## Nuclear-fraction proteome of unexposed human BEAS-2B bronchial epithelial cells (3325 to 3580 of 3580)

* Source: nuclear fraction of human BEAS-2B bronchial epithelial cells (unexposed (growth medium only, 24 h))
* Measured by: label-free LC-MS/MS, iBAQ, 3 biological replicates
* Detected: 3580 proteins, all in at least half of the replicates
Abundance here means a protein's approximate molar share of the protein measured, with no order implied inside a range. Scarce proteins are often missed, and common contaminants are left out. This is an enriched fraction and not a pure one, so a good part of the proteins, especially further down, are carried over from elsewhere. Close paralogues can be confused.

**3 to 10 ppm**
symbol	protein id	description
ANKRD17	O75179	Ankyrin repeat domain-containing protein 17
ARHGAP18	Q8N392	Rho GTPase-activating protein 18
ARHGAP5	Q13017	Rho GTPase-activating protein 5
ASAP2	O43150	Arf-GAP with SH3 domain, ANK repeat and PH domain-containing protein 2
CCZ1/CCZ1B	P86791	Vacuolar fusion protein CCZ1 homolog
COL4A2	P08572	Collagen alpha-2(IV) chain
DPH2	Q9BQC3	2-(3-amino-3-carboxypropyl)histidine synthase subunit 2
EHBP1	Q8NDI1	EH domain-binding protein 1
EIF2B3	Q9NR50	Translation initiation factor eIF2B subunit gamma
ERAP1	Q9NZ08	Endoplasmic reticulum aminopeptidase 1
FGD4	Q96M96	FYVE, RhoGEF and PH domain-containing protein 4
FNBP1	Q96RU3	Formin-binding protein 1
GEMIN4	P57678	Gem-associated protein 4
GFPT1	Q06210	Glutamine--fructose-6-phosphate aminotransferase [isomerizing] 1
GOLGA4	Q13439	Golgin subfamily A member 4
GUF1	Q8N442	Translation factor GUF1, mitochondrial
HEATR6	Q6AI08	HEAT repeat-containing protein 6
IRAK1	P51617	Interleukin-1 receptor-associated kinase 1
KDM6A	O15550	Lysine-specific demethylase 6A
LAMA5	O15230	Laminin subunit alpha-5
LLGL1	Q15334	Lethal(2) giant larvae protein homolog 1
MIOS	Q9NXC5	GATOR2 complex protein MIOS
MMS19	Q96T76	MMS19 nucleotide excision repair protein homolog
NLN	Q9BYT8	Neurolysin, mitochondrial
NR3C1	P04150	Glucocorticoid receptor
NT5C2	P49902	Cytosolic purine 5'-nucleotidase
NUDCD1	Q96RS6	NudC domain-containing protein 1
PARP9	Q8IXQ6	Protein mono-ADP-ribosyltransferase PARP9
PEX13	Q92968	Peroxisomal membrane protein PEX13
PHF21A	Q96BD5	PHD finger protein 21A
PRRC2A	P48634	Protein PRRC2A
PTPRG	P23470	Receptor-type tyrosine-protein phosphatase gamma
PUS1	Q9Y606	Pseudouridylate synthase 1 homolog
RNF213	Q63HN8	E3 ubiquitin-protein ligase RNF213
SCAI	Q8N9R8	Protein SCAI
SENP6	Q9GZR1	Sentrin-specific protease 6
SKI	P12755	Ski oncogene
SLC44A1	Q8WWI5	Choline transporter-like protein 1
SNCG	O76070	Gamma-synuclein
UBA6	A0AVT1	Ubiquitin-like modifier-activating enzyme 6
UBAC2	Q8NBM4	Ubiquitin-associated domain-containing protein 2
XPNPEP3	Q9NQH7	Xaa-Pro aminopeptidase 3
XPOT	O43592	Exportin-T
YES1	P07947	Tyrosine-protein kinase Yes
ZBED5	Q49AG3	Zinc finger BED domain-containing protein 5
ZHX2	Q9Y6X8	Zinc fingers and homeoboxes protein 2
ZNF451	Q9Y4E5	E3 SUMO-protein ligase ZNF451

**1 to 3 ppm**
gene	accession	protein
ABL1	P00519	Tyrosine-protein kinase ABL1
ACACA	Q13085	Acetyl-CoA carboxylase 1
AFF1	P51825	AF4/FMR2 family member 1
ALDH3B1	P43353	Aldehyde dehydrogenase family 3 member B1
AMOTL1	Q8IY63	Angiomotin-like protein 1
AMOTL2	Q9Y2J4	Angiomotin-like protein 2
ANKRD11	Q6UB99	Ankyrin repeat domain-containing protein 11
APLP2	Q06481	Amyloid beta precursor like protein 2
ARAP1	Q96P48	Arf-GAP with Rho-GAP domain, ANK repeat and PH domain-containing protein 1
ARAP3	Q8WWN8	Arf-GAP with Rho-GAP domain, ANK repeat and PH domain-containing protein 3
ARHGAP21	Q5T5U3	Rho GTPase-activating protein 21
ARHGEF18	Q6ZSZ5	Rho guanine nucleotide exchange factor 18
ARID4A	P29374	AT-rich interactive domain-containing protein 4A
ASAP1	Q9ULH1	Arf-GAP with SH3 domain, ANK repeat and PH domain-containing protein 1
BCAR1	P56945	Breast cancer anti-estrogen resistance protein 1
BCL7A	Q4VC05	B-cell CLL/lymphoma 7 protein family member A
BICRA	Q9NZM4	BRD4-interacting chromatin-remodeling complex-associated protein
BNC1	Q01954	Zinc finger protein basonuclin-1
BORCS6	Q96GS4	BLOC-1-related complex subunit 6
BRCA2	P51587	Breast cancer type 2 susceptibility protein
BUB1B	O60566	Mitotic checkpoint serine/threonine-protein kinase BUB1 beta
C17orf75	Q9HAS0	Protein Njmu-R1
C2CD2	Q9Y426	C2 domain-containing protein 2
CCDC22	O60826	Coiled-coil domain-containing protein 22
CHD2	O14647	Chromodomain-helicase-DNA-binding protein 2
CHD6	Q8TD26	Chromodomain-helicase-DNA-binding protein 6
CIAPIN1	Q6FI81	Anamorsin
COL6A1	P12109	Collagen alpha-1(VI) chain
CORO7	P57737	Coronin-7
CPD	O75976	Carboxypeptidase D
CROT	Q9UKG9	Peroxisomal carnitine O-octanoyltransferase
CTIF	O43310	CBP80/20-dependent translation initiation factor
CTNNAL1	Q9UBT7	Alpha-catulin
CUX2	O14529	Homeobox protein cut-like 2
DCAF1	Q9Y4B6	DDB1- and CUL4-associated factor 1
DHX57	Q6P158	Putative ATP-dependent RNA helicase DHX57
DNAAF5	Q86Y56	Dynein axonemal assembly factor 5
DOCK9	Q9BZ29	Dedicator of cytokinesis protein 9
DROSHA	Q9NRR4	Ribonuclease 3
EEA1	Q15075	Early endosome antigen 1
EFR3A	Q14156	Protein EFR3 homolog A
EPS15	P42566	Epidermal growth factor receptor substrate 15
ERAP2	Q6P179	Endoplasmic reticulum aminopeptidase 2
ESCO1	Q5FWF5	N-acetyltransferase ESCO1
FAM193A	P78312	Protein FAM193A
FAM83H	Q6ZRV2	Protein FAM83H
FANCA	O15360	Fanconi anemia group A protein
FCHO2	Q0JRZ9	F-BAR domain only protein 2
FHIP2A	Q5W0V3	FHF complex subunit HOOK interacting protein 2A
FMNL1	O95466	Formin-like protein 1
FMNL2	Q96PY5	Formin-like protein 2
GLMN	Q92990	Glomulin
GNL1	P36915	Guanine nucleotide-binding protein-like 1
GNPAT	O15228	Dihydroxyacetone phosphate acyltransferase
GON4L	Q3T8J9	GON-4-like protein
GSDME	O60443	Gasdermin-E
GZF1	Q9H116	GDNF-inducible zinc finger protein 1
HEATR5A	Q86XA9	HEAT repeat-containing protein 5A
IGSF1	Q8N6C5	Immunoglobulin superfamily member 1
INO80D	Q53TQ3	INO80 complex subunit D
IPO11	Q9UI26	Importin-11
ITGA6	P23229	Integrin alpha-6
ITPRID2	P28290	Protein ITPRID2
JAK1	P23458	Tyrosine-protein kinase JAK1
JMJD1C	Q15652	Probable JmjC domain-containing histone demethylation protein 2C
KCTD3	Q9Y597	BTB/POZ domain-containing protein KCTD3
KDM5A	P29375	Lysine-specific demethylase 5A
KIF14	Q15058	Kinesin-like protein KIF14
KIF18A	Q8NI77	Kinesin-like protein KIF18A
KIF1B	O60333	Kinesin-like protein KIF1B
KIF21A	Q7Z4S6	Kinesin-like protein KIF21A
KIF3A	Q9Y496	Kinesin-like protein KIF3A
KMT2C	Q8NEZ4	Histone-lysine N-methyltransferase 2C
KMT2D	O14686	Histone-lysine N-methyltransferase 2D
KMT2E	Q8IZD2	Inactive histone-lysine N-methyltransferase 2E
LRBA	P50851	Lipopolysaccharide-responsive and beige-like anchor protein
LRIF1	Q5T3J3	Ligand-dependent nuclear receptor-interacting factor 1
LRRC8C	Q8TDW0	Volume-regulated anion channel subunit LRRC8C
LRSAM1	Q6UWE0	E3 ubiquitin-protein ligase LRSAM1
MADD	Q8WXG6	MAP kinase-activating death domain protein
MAN1B1	Q9UKM7	Endoplasmic reticulum mannosyl-oligosaccharide 1,2-alpha-mannosidase
MAP4K3	Q8IVH8	Mitogen-activated protein kinase kinase kinase kinase 3
MARK3	P27448	MAP/microtubule affinity-regulating kinase 3
ME1	P48163	NADP-dependent malic enzyme
MED15	Q96RN5	Mediator of RNA polymerase II transcription subunit 15
MIA3	Q5JRA6	Transport and Golgi organization protein 1 homolog
MICAL3	Q7RTP6	[F-actin]-monooxygenase MICAL3
MIS18BP1	Q6P0N0	Mis18-binding protein 1
MPND	Q8N594	MPN domain-containing protein
MRI1	Q9BV20	Methylthioribose-1-phosphate isomerase
MRTFB	Q9ULH7	Myocardin-related transcription factor B
MSL3/MSL3B	Q8N5Y2	MSL complex subunit 3
MTNAP1	Q9BSJ5	Mitochondrial nucleoid-associated protein 1
MYO9B	Q13459	Unconventional myosin-IXb
NCOA6	Q14686	Nuclear receptor coactivator 6
NOL8	Q76FK4	Nucleolar protein 8
NUP210	Q8TEM1	Nuclear pore membrane glycoprotein 210
OPTN	Q96CV9	Optineurin
OSBPL11	Q9BXB4	Oxysterol-binding protein-related protein 11
OSBPL5	Q9H0X9	Oxysterol-binding protein-related protein 5
PAG1	Q9NWQ8	Phosphoprotein associated with glycosphingolipid-enriched microdomains 1
PALB2	Q86YC2	Partner and localizer of BRCA2
PARG	Q86W56	Poly(ADP-ribose) glycohydrolase
PDCD4	Q53EL6	Programmed cell death protein 4
PDE4DIP	Q5VU43	Myomegalin
PHLPP1	O60346	PH domain leucine-rich repeat-containing protein phosphatase 1
PIBF1	Q8WXW3	Progesterone-induced-blocking factor 1
PIK3R4	Q99570	Phosphoinositide 3-kinase regulatory subunit 4
PTK2B	Q14289	Protein-tyrosine kinase 2-beta
PTK7	Q13308	Inactive tyrosine-protein kinase 7
RALGAPA2	Q2PPJ7	Ral GTPase-activating protein subunit alpha-2
RALGAPB	Q86X10	Ral GTPase-activating protein subunit beta
RANBP10	Q6VN20	Ran-binding protein 10
RAPGEF6	Q8TEU7	Rap guanine nucleotide exchange factor 6
RBM12B	Q8IXT5	RNA-binding protein 12B
RECQL4	O94761	ATP-dependent DNA helicase Q4
RERE	Q9P2R6	Arginine-glutamic acid dipeptide repeats protein
RFT1	Q96AA3	Man(5)GlcNAc(2)-PP-dolichol translocation protein RFT1
RFX7	Q2KHR2	DNA-binding protein RFX7
RLIM	Q9NVW2	E3 ubiquitin-protein ligase RLIM
SARS2	Q9NP81	Serine--tRNA ligase, mitochondrial
SBNO1	A3KN83	Protein strawberry notch homolog 1
SDE2	Q6IQ49	Splicing regulator SDE2
SEC16A	O15027	Protein transport protein Sec16A
SEC23IP	Q9Y6Y8	SEC23-interacting protein
SENP2	Q9HC62	Sentrin-specific protease 2
SHPRH	Q149N8	E3 ubiquitin-protein ligase SHPRH
SLC25A12	O75746	Electrogenic aspartate/glutamate antiporter SLC25A12, mitochondrial
SLC25A24	Q6NUK1	Mitochondrial adenyl nucleotide antiporter SLC25A24
SNAPC1	Q16533	snRNA-activating protein complex subunit 1
SPEN	Q96T58	Msx2-interacting protein
SPTBN2	O15020	Spectrin beta chain, non-erythrocytic 2
SPTLC2	O15270	Serine palmitoyltransferase 2
SRCAP	Q6ZRS2	Helicase SRCAP
STX18	Q9P2W9	Syntaxin-18
SYNE3	Q6ZMZ3	Nesprin-3
SYNJ2	O15056	Synaptojanin-2
TACC2	O95359	Transforming acidic coiled-coil-containing protein 2
TACC3	Q9Y6A5	Transforming acidic coiled-coil-containing protein 3
TAF6L	Q9Y6J9	TAF6-like RNA polymerase II p300/CBP-associated factor-associated factor 65 kDa subunit 6L
TANC1	Q9C0D5	Protein TANC1
TCF25	Q9BQ70	Ribosome quality control complex subunit TCF25
TDP1	Q9NUW8	Tyrosyl-DNA phosphodiesterase 1
TDP2	O95551	Tyrosyl-DNA phosphodiesterase 2
TELO2	Q9Y4R8	Telomere length regulation protein TEL2 homolog
TGFBI	Q15582	Transforming growth factor-beta-induced protein ig-h3
TGOLN2	O43493	Trans-Golgi network integral membrane protein 2
TICRR	Q7Z2Z1	Treslin
TONSL	Q96HA7	Tonsoku-like protein
TRERF1	Q96PN7	Transcriptional-regulating factor 1
TRIM24	O15164	Transcription intermediary factor 1-alpha
TRIM3	O75382	Tripartite motif-containing protein 3
TRIP11	Q15643	Thyroid receptor-interacting protein 11
TRMT1	Q9NXH9	tRNA (guanine(26)-N(2))-dimethyltransferase
TSC2	P49815	Tuberin
TTF1	Q15361	Transcription termination factor 1
TTI1	O43156	TELO2-interacting protein 1 homolog
UBN1	Q9NPG3	Ubinuclein-1
WASHC4	Q2M389	WASH complex subunit 4
WASHC5	Q12768	WASH complex subunit 5
WDR11	Q9BZH6	WD repeat-containing protein 11
WDR6	Q9NNW5	tRNA (34-2'-O)-methyltransferase regulator WDR6
XPNPEP1	Q9NQW7	Xaa-Pro aminopeptidase 1
XPO6	Q96QU8	Exportin-6
ZBED6	P86452	Zinc finger BED domain-containing protein 6
ZBTB40	Q9NUA8	Zinc finger and BTB domain-containing protein 40
ZFHX4	Q86UP3	Zinc finger homeobox protein 4
ZNF106	Q9H2Y7	Zinc finger protein 106
ZNF28/ZNF468/ZNF888	P17035	Zinc finger protein 28
ZNF3	P17036	Zinc finger protein 3
ZNF516	Q92618	Zinc finger protein 516
ZNF827	Q17R98	Zinc finger protein 827
ZNFX1	Q9P2E3	NFX1-type zinc finger-containing protein 1
ZWILCH	Q9H900	Protein zwilch homolog

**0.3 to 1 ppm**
gene	protein id	name
AGRN	O00468	Agrin
AKAP13	Q12802	A-kinase anchor protein 13
AKAP9	Q99996	A-kinase anchor protein 9
BRPF1	P55201	Peregrin
CCDC88A	Q3V6T2	Girdin
CCHCR1	Q8TD31	Coiled-coil alpha-helical rod protein 1
CGN	Q9P2M7	Cingulin
CLIP2	Q9UDT6	CAP-Gly domain-containing linker protein 2
DIP2A	Q14689	Disco-interacting protein 2 homolog A
DNAJB12	Q9NXW2	DnaJ homolog subfamily B member 12
DOCK4	Q8N1I0	Dedicator of cytokinesis protein 4
DOCK6	Q96HP0	Dedicator of cytokinesis protein 6
ERAL1	O75616	GTPase Era, mitochondrial
GBF1	Q92538	Golgi-specific brefeldin A-resistance guanine nucleotide exchange factor 1
ITPR2	Q14571	Inositol 1,4,5-trisphosphate-gated calcium channel ITPR2
KIDINS220	Q9ULH0	Kinase D-interacting substrate of 220 kDa
LAMB3	Q13751	Laminin subunit beta-3
MAGED1	Q9Y5V3	Melanoma-associated antigen D1
MIB1	Q86YT6	E3 ubiquitin-protein ligase MIB1
OTUD7B	Q6GQQ9	OTU domain-containing protein 7B
SACS	Q9NZJ4	Sacsin
SBF1	O95248	Myotubularin-related protein 5
SIPA1L1	O43166	Signal-induced proliferation-associated 1-like protein 1
SMG1	Q96Q15	Serine/threonine-protein kinase SMG1
SPEF2	Q9C093	Sperm flagellar protein 2
TRIM41	Q8WV44	E3 ubiquitin-protein ligase TRIM41
TSEN34	Q9BSV6	tRNA-splicing endonuclease subunit Sen34
TTI2	Q6NXR4	TELO2-interacting protein 2
UBR4	Q5T4S7	E3 ubiquitin-protein ligase UBR4
USP11	P51784	Ubiquitin carboxyl-terminal hydrolase 11
USP6NL	Q92738	USP6 N-terminal-like protein
ZFHX3	Q15911	Zinc finger homeobox protein 3

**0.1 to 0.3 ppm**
gene	accession	description
DOCK11	Q5JSL3	Dedicator of cytokinesis protein 11
VPS13A	Q96RL7	Intermembrane lipid transfer protein VPS13A

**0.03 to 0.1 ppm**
symbol	accession	description
TNRC6B	Q9UPQ9	Trinucleotide repeat-containing gene 6B protein